**Uncharacterized protein (CHLRE_03g156500v5), Chlamydomonas reinhardtii**

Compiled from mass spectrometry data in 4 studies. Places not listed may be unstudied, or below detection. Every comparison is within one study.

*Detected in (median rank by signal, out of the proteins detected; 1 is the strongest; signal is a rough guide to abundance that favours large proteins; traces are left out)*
* cultured cells — #3300 of 9200 (2 studies, 2700 to 3900)

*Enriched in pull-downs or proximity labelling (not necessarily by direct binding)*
* anti-HA pull-downs from Chlamydomonas reinhardtii cells; HA-tagged uL5 pull-down (chloramphenicol) vs untagged control pull-down: quantified only in uL5 chloramphenicol (n=3)
* anti-HA pull-downs of plastid ribosomes (uL5c-HA) from Chlamydomonas reinhardtii CC-1690 cells vs anti-HA pull-downs from Chlamydomonas reinhardtii CC-1690 cells without HA-tagged protein; uL5c-HA pull-down vs untagged control, both at 25 °C: quantified only in L5-HA 25C (n=3)
* anti-HA pull-downs of plastid ribosomes (uL5c-HA) from Chlamydomonas reinhardtii CC-1690 cells vs anti-HA pull-downs from Chlamydomonas reinhardtii CC-1690 cells without HA-tagged protein; uL5c-HA pull-down vs untagged control, both after 15 min at 40 °C: quantified only in L5-HA 15 min heat (n=3)
* anti-HA pull-downs of plastid ribosomes (uL5c-HA) from Chlamydomonas reinhardtii CC-1690 cells vs anti-HA pull-downs from Chlamydomonas reinhardtii CC-1690 cells without HA-tagged protein; uL5c-HA pull-down vs untagged control, both after 180 min at 40 °C: quantified only in L5-HA 180 min heat (n=3)